== Peroxisomal hydratase-dehydrogenase-epimerase (fox-2) in Neurospora crassa ==

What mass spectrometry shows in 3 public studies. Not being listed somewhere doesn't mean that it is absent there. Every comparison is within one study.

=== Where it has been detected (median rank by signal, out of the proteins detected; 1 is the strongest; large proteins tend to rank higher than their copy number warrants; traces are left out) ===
* mycelium: rank 25 of 3600 (1 study)
* conidia: rank 47 of 3600 (1 study)
* cultured cells: rank 230 of 3200 (2 studies, 200 to 270)